**Immunoglobulin heavy variable 4-1 (Ighv4-1), Mus musculus**

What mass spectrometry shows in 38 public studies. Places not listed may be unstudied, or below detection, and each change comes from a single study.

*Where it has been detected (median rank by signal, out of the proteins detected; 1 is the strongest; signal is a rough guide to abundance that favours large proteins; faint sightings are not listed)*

blood serum [#130 of 660 (2 studies, 110 to 150)]
blood plasma [#140 of 340 (7 studies, 120 to 200)]
blood plasma (Mus musculus with Candida albicans) [#170 of 450 (1 study)]
afferent mesenteric lymph [#210 of 330 (1 study)]
bloodstream-form parasites (Trypanosoma brucei brucei with Mus musculus) [#930 of 5300 (1 study)]
cerebrospinal fluid [#630 of 1900 (4 studies, 250 to 1100)]
feces (microbial community with Mus musculus) [#470 of 750 (1 study)]
synovial fluid [#910 of 2000 (1 study)]
lung [#2600 of 7900 (3 studies, 1800 to 4000)]
cecal submucosal edema [#1400 of 2100 (1 study)]
adipose tissue [#2600 of 6500 (1 study)]
intestine [#2400 of 5300 (2 studies, 1500 to 3300)]
aorta [#2500 of 4800 (1 study)]
intestinal epithelial cells [#3200 of 7300 (1 study)]
splenic red pulp macrophages [#3300 of 6400 (1 study)]
spleen [#3800 of 8500 (2 studies, 3000 to 4700)]
heart [#3300 of 5700 (4 studies, 2300 to 4100)]
thoracic aorta [#4100 of 7900 (1 study)]
stomach [#4600 of 7700 (1 study)]
liver [#4900 of 8200 (6 studies, 4300 to 6000)]
kidney [#5700 of 11000 (1 study)]

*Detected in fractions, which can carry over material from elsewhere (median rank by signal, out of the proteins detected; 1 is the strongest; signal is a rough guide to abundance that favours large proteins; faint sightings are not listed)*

blood serum, chylomicrons [#60 of 320 (1 study)]
blood serum, VLDL [#210 of 960 (1 study)]

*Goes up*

Schistosoma mansoni infection (7 weeks) vs uninfected — paraffin-embedded ileum of female C57BL/6 mice — quantified only in week 7 infected (n=3)
7 weeks vs 5 weeks after Schistosoma mansoni infection — paraffin-embedded ileum of female C57BL/6 mice — quantified only in week 7 infected (n=3)
cerulein-induced acute pancreatitis vs sham — pancreas of mice — 2x (n=6)
8 weeks vs 4 weeks of age — spleen of C57BL/6J mice — 1.8x (n=10)

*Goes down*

12 days after Trypanosoma brucei brucei infection vs before infection, in control Black mice — blood plasma of C57BL/6 (Black) mice — 2.3x (n=3)
pexidartinib (PLX3397) microglia depletion vs untreated control — cerebrospinal fluid of 3-month-old C57BL/6J mice — 2.2x (n=9)

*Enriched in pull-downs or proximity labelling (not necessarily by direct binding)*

CLOCK pull-down vs IgG control, ZT4 — chromatin immunoprecipitates from formaldehyde-crosslinked lung of C57BL/6N mice — quantified only in CLOCK ZT4 (n=3)
BMAL1 pull-down vs IgG control, ZT7 — chromatin immunoprecipitates from formaldehyde-crosslinked lung of C57BL/6N mice — quantified only in BMAL1 ZT7 (n=3)
CLOCK pull-down vs IgG control, ZT7 — chromatin immunoprecipitates from formaldehyde-crosslinked lung of C57BL/6N mice — quantified only in CLOCK ZT7 (n=3)